LOC100191463, UTP--glucose-1-phosphate uridylyltransferase, Zea mays [B6T4R3]

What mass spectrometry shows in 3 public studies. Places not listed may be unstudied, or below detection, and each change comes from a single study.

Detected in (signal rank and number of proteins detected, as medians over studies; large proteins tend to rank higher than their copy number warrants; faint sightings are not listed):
callus — rank 250 of 1400 (1 study)
root (Zea mays with Herbaspirillum seropedicae) — rank 220 of 1000 (1 study)
embryo — rank 340 of 1700 (1 study)
leaf — rank 490 of 1700 (1 study)

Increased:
mature embryo vs immature embryo — mature zygotic embryos of maize Tuxpeño VS-535 vs immature zygotic embryos of maize Tuxpeño VS-535 — 1.8x (n=3)
water stress vs well-watered — leaves of drought-tolerant popcorn inbred line L71 (Zea mays var. everta) — 1.7x (n=3)